## TGGT1_271930 (Inner membrane complex protein 20), Toxoplasma gondii

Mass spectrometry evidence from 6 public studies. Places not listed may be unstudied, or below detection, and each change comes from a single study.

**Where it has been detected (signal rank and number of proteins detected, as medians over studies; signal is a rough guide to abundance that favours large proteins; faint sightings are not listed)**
tachyzoites [#750 of 4400 (3 studies, 540 to 900)]
cultured cells [#670 of 2600 (1 study)]

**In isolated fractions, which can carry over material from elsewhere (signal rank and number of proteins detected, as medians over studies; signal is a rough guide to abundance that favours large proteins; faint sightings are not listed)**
tachyzoites, cytoskeleton [#130 of 980 (1 study)]

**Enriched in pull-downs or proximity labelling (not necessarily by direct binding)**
TgTEP-TurboID vs wild type, 30 min biotin [streptavidin pull-downs of biotinylated proteins from Toxoplasma gondii RH tachyzoites]: 18-fold (n=3)